== Phosphoglycerate mutase 2 (GPM2) in Saccharomyces cerevisiae ==

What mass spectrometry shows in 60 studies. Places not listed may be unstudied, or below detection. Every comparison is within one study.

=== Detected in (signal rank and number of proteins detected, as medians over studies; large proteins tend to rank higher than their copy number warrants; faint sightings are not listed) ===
• meiotic cells  no. 1000 of 2600 (1 study)
• colonies  no. 1100 of 2500 (1 study)
• cultured cells  no. 1400 of 3400 (50 studies, middle half 1000 to 1800)

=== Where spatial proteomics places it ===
• cytosol  yeast cells

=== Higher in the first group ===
• tunicamycin (4 h) vs untreated, in rpn4 deletion cells — wild-type Saccharomyces cerevisiae cells grown in SCD medium — 5.2× (n=4)
• 37 °C for 30 min vs 25 °C — soluble fraction of Saccharomyces cerevisiae cultures — 3× (n=6)
• 42 °C for 30 min vs 25 °C — soluble fraction of Saccharomyces cerevisiae cultures — 2× (n=6)
• 37 °C for 30 min then recovery at 25 °C vs 25 °C — soluble fraction of Saccharomyces cerevisiae cultures — 3× (n=3)
• 42 °C for 30 min then recovery at 25 °C vs 25 °C — soluble fraction of Saccharomyces cerevisiae cultures — 2.8× (n=3)
• ups1Δ vs wild type — Saccharomyces cerevisiae cells grown in synthetic complete glucose medium — 2× (n=4)
• 42 °C for 60 min vs 25 °C, wild type — Saccharomyces cerevisiae cells — 5.6× (n=3)
• 37 °C for 60 min vs 25 °C, wild type — Saccharomyces cerevisiae cells — 11× (n=2)
• 42 °C for 60 min vs 25 °C, Hsf1-depleted Msn2/4-deleted cells — Saccharomyces cerevisiae cells — quantified only in Mutant pellet 42C (n=3)
• 37 °C for 60 min vs 25 °C, Hsf1-depleted Msn2/4-deleted cells — Saccharomyces cerevisiae cells — 4.9× (n=3)
• 2 h glycerol at 37°C vs glucose, wild type — Saccharomyces cerevisiae BY4741 cells — 2.8× (n=4)
• desiccated and rehydrated soluble fraction vs total lysate — clarified lysate of Saccharomyces cerevisiae BY4742 cells from log-phase culture — 2.1× (n=3)
• 8 mM DTT (2 h) vs untreated — whole-cell homogenate of Saccharomyces cerevisiae (strain SSY122) cells grown in SCD medium — quantified only in DTT (n=3)
• 2 ug/ml tunicamycin (3 h) vs untreated — whole-cell homogenate of Saccharomyces cerevisiae (strain SSY122) cells grown in SCD medium — quantified only in tunicamycin (n=3)
• ethanol vs glucose as carbon source, wild type — Saccharomyces cerevisiae cells — 3× (n=4)
• prior heat shock vs no heat shock, 1 h glucose starvation — haploid Saccharomyces cerevisiae cells grown in SCD medium — 3.3× (n=4)
• prior heat shock vs no heat shock, 20 h glucose starvation — haploid Saccharomyces cerevisiae cells grown in SCD medium — 2.2× (n=4)
• prior heat shock vs no heat shock, 1 h glucose starvation with antimycin A — haploid Saccharomyces cerevisiae cells grown in SCD medium — 2.8× (n=4)
• prior heat shock vs no heat shock, 20 h glucose starvation with antimycin A — haploid Saccharomyces cerevisiae cells grown in SCD medium — 3.2× (n=4)
• 37 °C vs 23 °C in wild type — mitochondria isolated from Saccharomyces cerevisiae YPH499 cells — 6.2× (n=4)

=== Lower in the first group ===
• psr1 psr2 double deletion vs wild type — Saccharomyces cerevisiae P1 strain colonies grown 4 days on GMA medium — 1.6× (n=3)
• Hsf1 depletion with Msn2/Msn4 deletion vs wild type, at 42 °C for 60 min — Saccharomyces cerevisiae cells — 4.5× (n=3)
• 2 h recovery vs YPE growth, wild type — Saccharomyces cerevisiae cells — 1.9× (n=3)
• spe1 deletion vs wild type, both under 6 h nitrogen starvation — Saccharomyces cerevisiae BY4741 yeast cells — 1.7× (n=4)
• pho81 deletion vs wild type, both under phosphate starvation — Saccharomyces cerevisiae W303-derived yeast cells — 2× (n=3)
• atg13 pho81 double deletion vs wild type, both under phosphate starvation — Saccharomyces cerevisiae W303-derived yeast cells — 1.9× (n=3)
• atg13 deletion vs wild type, both under nitrogen starvation — Saccharomyces cerevisiae W303-derived yeast cells — 1.5× (n=3)
• atg13 pho81 double deletion vs wild type, both under nitrogen starvation — Saccharomyces cerevisiae W303-derived yeast cells — 1.6× (n=3)
• oleate vs glucose as carbon source — whole cells of Saccharomyces cerevisiae strain BY4741 — 1.7× (n=4)

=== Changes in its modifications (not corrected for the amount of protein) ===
• S178 phosphorylation (Q12008): 8 days of starvation vs exponential growth, both untreated — Saccharomyces cerevisiae cells grown in SD medium — quantified only in day 8 untreated (n=3)